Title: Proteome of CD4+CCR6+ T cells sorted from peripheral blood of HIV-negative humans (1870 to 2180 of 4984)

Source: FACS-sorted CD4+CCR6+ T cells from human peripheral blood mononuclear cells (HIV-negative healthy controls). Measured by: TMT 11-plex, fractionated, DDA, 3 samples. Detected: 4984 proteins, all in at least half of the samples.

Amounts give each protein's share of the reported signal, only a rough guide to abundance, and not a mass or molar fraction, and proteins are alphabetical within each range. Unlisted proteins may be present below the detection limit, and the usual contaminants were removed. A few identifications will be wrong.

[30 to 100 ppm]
• AASDHPPT – L-aminoadipate-semialdehyde dehydrogenase-phosphopantetheinyl transferase
• ABCF2 – ATP-binding cassette sub-family F member 2
• ABLIM1 – Actin-binding LIM protein 1
• ABR – Active breakpoint cluster region-related protein
• ACAP2 – Arf-GAP with coiled-coil, ANK repeat and PH domain-containing protein 2
• ACYP1 – Acylphosphatase-1
• ADAM10 – Disintegrin and metalloproteinase domain-containing protein 10
• ADGRE5 – Adhesion G protein-coupled receptor E5
• ADNP – Activity-dependent neuroprotector homeobox protein
• AGFG1 – Arf-GAP domain and FG repeat-containing protein 1
• AGO1 – Protein argonaute-1
• AKT1 – RAC-alpha serine/threonine-protein kinase
• AMPD3 – AMP deaminase 3
• APOBEC3C – DNA dC->dU-editing enzyme APOBEC-3C
• APOBR – Apolipoprotein B receptor
• APOOL – MICOS complex subunit MIC27
• ARAP1 – Arf-GAP with Rho-GAP domain, ANK repeat and PH domain-containing protein 1
• ARMC8 – Armadillo repeat-containing protein 8
• ATAD1 – Outer mitochondrial transmembrane helix translocase
• ATG3 – Ubiquitin-like-conjugating enzyme ATG3
• ATP5F1EP2 – ATP synthase subunit epsilon-like protein, mitochondrial
• ATP5MJ – ATP synthase F(0) complex subunit j, mitochondrial
• BCCIP – BRCA2 and CDKN1A-interacting protein
• BDH2 – Dehydrogenase/reductase SDR family member 6
• BHMT – Betaine--homocysteine S-methyltransferase 1
• BOD1L1 – Biorientation of chromosomes in cell division protein 1-like 1
• BOP1 – Ribosome biogenesis protein BOP1
• BRD4 – Bromodomain-containing protein 4
• BRIX1 – Ribosome biogenesis protein BRX1 homolog
• BSG – Basigin
• CACNA2D1 – Voltage-dependent calcium channel subunit alpha-2/delta-1
• CALU – Calumenin
• CASP6 – Caspase-6
• CBR3 – Carbonyl reductase [NADPH] 3
• CD2BP2 – CD2 antigen cytoplasmic tail-binding protein 2
• CD3D – T-cell surface glycoprotein CD3 delta chain
• CDC73 – Parafibromin
• CDH6 – Cadherin-6
• CES1 – Liver carboxylesterase 1
• CHCHD2 – Coiled-coil-helix-coiled-coil-helix domain-containing protein 2
• CHMP1B – Charged multivesicular body protein 1b
• CHMP5 – Charged multivesicular body protein 5
• CHMP7 – Charged multivesicular body protein 7
• CIAO1 – Probable cytosolic iron-sulfur protein assembly protein CIAO1
• CIRBP – Cold-inducible RNA-binding protein
• CISD2 – CDGSH iron-sulfur domain-containing protein 2
• CNP – 2',3'-cyclic-nucleotide 3'-phosphodiesterase
• CNPY3 – Protein canopy homolog 3
• CNTN1 – Contactin-1
• COL2A1 – Collagen alpha-1(II) chain
• COMT – Catechol O-methyltransferase
• COPS8 – COP9 signalosome complex subunit 8
• COQ6 – Ubiquinone biosynthesis monooxygenase COQ6, mitochondrial
• CPPED1 – Serine/threonine-protein phosphatase CPPED1
• CSNK2A2 – Casein kinase II subunit alpha'
• CSTF1 – Cleavage stimulation factor subunit 1
• CSTF2 – Cleavage stimulation factor subunit 2
• CUL5 – Cullin-5
• CUTA – Protein CutA
• CWC15 – Spliceosome-associated protein CWC15 homolog
• CYP20A1 – Cytochrome P450 20A1
• CYTH1 – Cytohesin-1
• DBR1 – Lariat debranching enzyme
• DCUN1D1 – DCN1-like protein 1
• DENND2D – DENN domain-containing protein 2D
• DENND4C – DENN domain-containing protein 4C
• DGKZ – Diacylglycerol kinase zeta
• DHX38 – Pre-mRNA-splicing factor ATP-dependent RNA helicase PRP16
• DNAJB11 – DnaJ homolog subfamily B member 11
• DNASE2 – Deoxyribonuclease-2-alpha
• DNPH1 – 5-hydroxymethyl-dUMP N-hydrolase
• DNTTIP1 – Deoxynucleotidyltransferase terminal-interacting protein 1
• DPP9 – Dipeptidyl peptidase 9
• DTYMK – Thymidylate kinase
• DYRK1A – Dual specificity tyrosine-phosphorylation-regulated kinase 1A
• EIF1AX – Eukaryotic translation initiation factor 1A, X-chromosomal
• EIF2AK2 – Interferon-induced, double-stranded RNA-activated protein kinase
• EIF6 – Eukaryotic translation initiation factor 6
• ELAC2 – Zinc phosphodiesterase ELAC protein 2
• ELMO2 – Engulfment and cell motility protein 2
• EPS15L1 – Epidermal growth factor receptor substrate 15-like 1
• EXOC7 – Exocyst complex component 7
• EXOSC5 – Exosome complex component RRP46
• EXOSC8 – Exosome complex component RRP43
• FAHD1 – Oxaloacetate tautomerase FAHD1, mitochondrial
• FAM50A – Protein FAM50A
• FDXR – NADPH:adrenodoxin oxidoreductase, mitochondrial
• FGFR1OP2 – FGFR1 oncogene partner 2
• FIS1 – Mitochondrial fission 1 protein
• FKBP8 – Peptidyl-prolyl cis-trans isomerase FKBP8
• FLI1 – Friend leukemia integration 1 transcription factor
• FXR1 – RNA-binding protein FXR1
• GALT – Galactose-1-phosphate uridylyltransferase
• GAPVD1 – GTPase-activating protein and VPS9 domain-containing protein 1
• GEMIN5 – Gem-associated protein 5
• GGCT – Gamma-glutamylcyclotransferase
• GIT1 – ARF GTPase-activating protein GIT1
• GLRX5 – Glutaredoxin-related protein 5, mitochondrial
• GMIP – GEM-interacting protein
• GPX3 – Glutathione peroxidase 3
• GSDMD – Gasdermin-D
• GSN – Gelsolin
• GTF2B – Transcription initiation factor IIB
• H2BC20P – Putative histone H2B type 2-C
• HBA1 – Hemoglobin subunit alpha
• HDAC2 – Histone deacetylase 2
• HDGFL2 – Hepatoma-derived growth factor-related protein 2
• HEATR1 – HEAT repeat-containing protein 1
• HERC4 – Probable E3 ubiquitin-protein ligase HERC4
• HEXA – Beta-hexosaminidase subunit alpha
• HLA-E – HLA class I histocompatibility antigen, alpha chain E
• HNRNPLL – Heterogeneous nuclear ribonucleoprotein L-like
• HSPB1 – Heat shock protein beta-1
• HTT – Huntingtin
• IDE – Insulin-degrading enzyme
• IFI35 – Interferon-induced 35 kDa protein
• IGBP1 – Immunoglobulin-binding protein 1
• IGKC – Immunoglobulin kappa constant
• IKZF3 – Zinc finger protein Aiolos
• IL1RAP – Interleukin-1 receptor accessory protein
• IL7R – Interleukin-7 receptor subunit alpha
• INTS13 – Integrator complex subunit 13
• IRAK4 – Interleukin-1 receptor-associated kinase 4
• ISG15 – Ubiquitin-like protein ISG15
• ISOC1 – Isochorismatase domain-containing protein 1
• ITGAM – Integrin alpha-M
• ITPA – Inosine triphosphate pyrophosphatase
• JAK1 – Tyrosine-protein kinase JAK1
• KPNA3 – Importin subunit alpha-4
• LACTB – Serine beta-lactamase-like protein LACTB, mitochondrial
• LAMP1 – Lysosome-associated membrane glycoprotein 1
• LAMTOR1 – Ragulator complex protein LAMTOR1
• LIG3 – DNA ligase 3
• LIPA – Lysosomal acid lipase/cholesteryl ester hydrolase
• LPP – Lipoma-preferred partner
• LRRC40 – Leucine-rich repeat-containing protein 40
• LRRC59 – Leucine-rich repeat-containing protein 59
• LY75 – Lymphocyte antigen 75
• LYPLAL1 – Lysophospholipase-like protein 1
• M6PR – Cation-dependent mannose-6-phosphate receptor
• MAN2B1 – Lysosomal alpha-mannosidase
• MAP2K2 – Dual specificity mitogen-activated protein kinase kinase 2
• MAX – Protein max
• MCTS1 – Malignant T-cell-amplified sequence 1
• METTL3 – N(6)-adenosine-methyltransferase catalytic subunit METTL3
• MFAP1 – Microfibrillar-associated protein 1
• MGST3 – Glutathione S-transferase 3, mitochondrial
• MICAL1 – [F-actin]-monooxygenase MICAL1
• MOB3A – MOB kinase activator 3A
• MORF4L1 – Mortality factor 4-like protein 1
• MRI1 – Methylthioribose-1-phosphate isomerase
• MRPL24 – Large ribosomal subunit protein uL24m
• MRPL3 – Large ribosomal subunit protein uL3m
• MRPS15 – Small ribosomal subunit protein uS15m
• MRPS22 – Small ribosomal subunit protein mS22
• MRPS31 – Small ribosomal subunit protein mS31
• MRTO4 – mRNA turnover protein 4 homolog
• MSRA – Mitochondrial peptide methionine sulfoxide reductase
• MYG1 – MYG1 exonuclease
• NAPG – Gamma-soluble NSF attachment protein
• NCOA5 – Nuclear receptor coactivator 5
• NDUFA2 – NADH dehydrogenase [ubiquinone] 1 alpha subcomplex subunit 2
• NDUFAF2 – NADH dehydrogenase [ubiquinone] 1 alpha subcomplex assembly factor 2
• NDUFB1 – NADH dehydrogenase [ubiquinone] 1 beta subcomplex subunit 1
• NDUFB5 – NADH dehydrogenase [ubiquinone] 1 beta subcomplex subunit 5, mitochondrial
• NDUFS7 – NADH dehydrogenase [ubiquinone] iron-sulfur protein 7, mitochondrial
• NELFB – Negative elongation factor B
• NIBAN2 – Protein Niban 2
• NIPBL – Nipped-B-like protein
• NMT2 – Glycylpeptide N-tetradecanoyltransferase 2
• NOL6 – Nucleolar protein 6
• NOLC1 – Nucleolar and coiled-body phosphoprotein 1
• NRF1 – Nuclear respiratory factor 1
• NT5C2 – Cytosolic purine 5'-nucleotidase
• NUBP1 – Cytosolic Fe-S cluster assembly factor NUBP1
• NUP37 – Nucleoporin Nup37
• OCIAD2 – OCIA domain-containing protein 2
• OGFR – Opioid growth factor receptor
• PAF1 – RNA polymerase II-associated factor 1 homolog
• PAFAH1B2 – Platelet-activating factor acetylhydrolase IB subunit alpha2
• PAK1IP1 – p21-activated protein kinase-interacting protein 1
• PANK4 – 4'-phosphopantetheine phosphatase
• PARP9 – Protein mono-ADP-ribosyltransferase PARP9
• PCK2 – Phosphoenolpyruvate carboxykinase [GTP], mitochondrial
• PDXK – Pyridoxal kinase
• PEF1 – Peflin
• PF4 – Platelet factor 4
• PFAS – Phosphoribosylformylglycinamidine synthase
• PGRMC1 – Membrane-associated progesterone receptor component 1
• PGRMC2 – Membrane-associated progesterone receptor component 2
• PHF1 – PHD finger protein 1
• PHF3 – PHD finger protein 3
• PHIP – PH-interacting protein
• PICALM – Phosphatidylinositol-binding clathrin assembly protein
• PITHD1 – PITH domain-containing protein 1
• PLCB2 – 1-phosphatidylinositol 4,5-bisphosphate phosphodiesterase beta-2
• PLRG1 – Pleiotropic regulator 1
• PLVAP – Plasmalemma vesicle-associated protein
• PLXNB2 – Plexin-B2
• PMPCA – Mitochondrial-processing peptidase subunit alpha
• PMPCB – Mitochondrial-processing peptidase subunit beta
• POGZ – Pogo transposable element with ZNF domain
• POLR2E – DNA-directed RNA polymerases I, II, and III subunit RPABC1
• POLR2G – DNA-directed RNA polymerase II subunit RPB7
• POLR2H – DNA-directed RNA polymerases I, II, and III subunit RPABC3
• PPIL4 – Peptidyl-prolyl cis-trans isomerase-like 4
• PPM1B – Protein phosphatase 1B
• PPP1CA – Serine/threonine-protein phosphatase PP1-alpha catalytic subunit
• PPP1R8 – Nuclear inhibitor of protein phosphatase 1
• PPP1R9B – Neurabin-2
• PPP2R5D – Serine/threonine-protein phosphatase 2A 56 kDa regulatory subunit delta isoform
• PPP3CA – Protein phosphatase 3 catalytic subunit alpha
• PPP4R3A – Serine/threonine-protein phosphatase 4 regulatory subunit 3A
• PPT1 – Palmitoyl-protein thioesterase 1
• PRDX4 – Peroxiredoxin-4
• PREX1 – Phosphatidylinositol 3,4,5-trisphosphate-dependent Rac exchanger 1 protein
• PRKCH – Protein kinase C eta type
• PRKRA – Interferon-inducible double-stranded RNA-dependent protein kinase activator A
• PRPSAP1 – Phosphoribosyl pyrophosphate synthase-associated protein 1
• PSME3 – Proteasome activator complex subunit 3
• PSMF1 – Proteasome inhibitor PI31 subunit
• PSTPIP1 – Proline-serine-threonine phosphatase-interacting protein 1
• PTPN23 – Tyrosine-protein phosphatase non-receptor type 23
• PTPRJ – Receptor-type tyrosine-protein phosphatase eta
• PURB – Transcriptional regulator protein Pur-beta
• QKI – KH domain-containing RNA-binding protein QKI
• RAB21 – Ras-related protein Rab-21
• RAB8A – Ras-related protein Rab-8A
• RABGGTA – Geranylgeranyl transferase type-2 subunit alpha
• RAMACL – RNA guanine-N7 methyltransferase-activating subunit-like protein
• RAP1A – Ras-related protein Rap-1A
• RAP1GAP2 – Rap1 GTPase-activating protein 2
• RAP2B – Ras-related protein Rap-2b
• RASA2 – Ras GTPase-activating protein 2
• RBBP7 – Histone-binding protein RBBP7
• RBM10 – RNA-binding protein 10
• RBM12B – RNA-binding protein 12B
• RBM15 – RNA-binding protein 15
• RBM26 – RNA-binding protein 26
• RBM3 – RNA-binding protein 3
• RBMXL1 – RNA binding motif protein, X-linked-like-1
• REXO2 – Oligoribonuclease, mitochondrial
• RGN – Regucalcin
• RGS19 – Regulator of G-protein signaling 19
• RMDN1 – Regulator of microtubule dynamics protein 1
• RNASEH2A – Ribonuclease H2 subunit A
• RPF2 – Ribosome production factor 2 homolog
• RPRD2 – Regulation of nuclear pre-mRNA domain-containing protein 2
• RPS29 – Small ribosomal subunit protein uS14
• RRAGA – Ras-related GTP-binding protein A
• RRP1B – Ribosomal RNA processing protein 1 homolog B
• RRP9 – U3 small nucleolar RNA-interacting protein 2
• RRS1 – Ribosome biogenesis regulatory protein homolog
• SAP130 – Histone deacetylase complex subunit SAP130
• SCAF11 – Protein SCAF11
• SDHD – Succinate dehydrogenase [ubiquinone] cytochrome b small subunit, mitochondrial
• SEC11A – Signal peptidase complex catalytic subunit SEC11A
• SEC62 – Translocation protein SEC62
• SEMA4D – Semaphorin-4D
• SEPTIN11 – Septin-11
• SF3B5 – Splicing factor 3B subunit 5
• SFXN3 – Sideroflexin-3
• SIT1 – Signaling threshold-regulating transmembrane adapter 1
• SMARCD2 – SWI/SNF-related matrix-associated actin-dependent regulator of chromatin subfamily D member 2
• SMNDC1 – Survival of motor neuron-related-splicing factor 30
• SNAP23 – Synaptosomal-associated protein 23
• SNRPA – U1 small nuclear ribonucleoprotein A
• SORL1 – Sortilin-related receptor
• SRP19 – Signal recognition particle 19 kDa protein
• STAG1 – Cohesin subunit SA-1
• STAT5B – Signal transducer and activator of transcription 5B
• SUGT1 – Protein SGT1 homolog
• SUMF2 – Inactive C-alpha-formylglycine-generating enzyme 2
• SUPV3L1 – ATP-dependent RNA helicase SUPV3L1, mitochondrial
• SVIL – Supervillin
• SYMPK – Symplekin
• SYTL1 – Synaptotagmin-like protein 1
• TACC1 – Transforming acidic coiled-coil-containing protein 1
• TFG – Protein TFG
• TGFB1I1 – Transforming growth factor beta-1-induced transcript 1 protein
• THAP11 – THAP domain-containing protein 11
• THBS3 – Thrombospondin-3
• TMEM33 – Transmembrane protein 33
• TNFAIP8L2 – Tumor necrosis factor alpha-induced protein 8-like protein 2
• TNPO3 – Transportin-3
• TRAPPC3 – Trafficking protein particle complex subunit 3
• TRPV2 – Transient receptor potential cation channel subfamily V member 2
• TSSC4 – U5 small nuclear ribonucleoprotein TSSC4
• UBA5 – Ubiquitin-like modifier-activating enzyme 5
• UBASH3B – Ubiquitin-associated and SH3 domain-containing protein B
• UBE2O – (E3-independent) E2 ubiquitin-conjugating enzyme
• UBE2Z – Ubiquitin-conjugating enzyme E2 Z
• UBL4A – Ubiquitin-like protein 4A
• UPF2 – Regulator of nonsense transcripts 2
• USP10 – Ubiquitin carboxyl-terminal hydrolase 10
• USP48 – Ubiquitin carboxyl-terminal hydrolase 48
• UTP14A – U3 small nucleolar RNA-associated protein 14 homolog A
• VAPB – Vesicle-associated membrane protein-associated protein B/C
• VPS11 – Vacuolar protein sorting-associated protein 11 homolog
• VPS16 – Vacuolar protein sorting-associated protein 16 homolog
• VPS18 – Vacuolar protein sorting-associated protein 18 homolog
• VPS26B – Vacuolar protein sorting-associated protein 26B
• WASHC5 – WASH complex subunit 5
• WDR3 – WD repeat-containing protein 3
• WDR33 – pre-mRNA 3' end processing protein WDR33
• WDR43 – WD repeat-containing protein 43
• XPO5 – Exportin-5
• XRN1 – 5'-3' exoribonuclease 1
• YARS2 – Tyrosine--tRNA ligase, mitochondrial
• ZC3H11A – Zinc finger CCCH domain-containing protein 11A
• ZC3H18 – Zinc finger CCCH domain-containing protein 18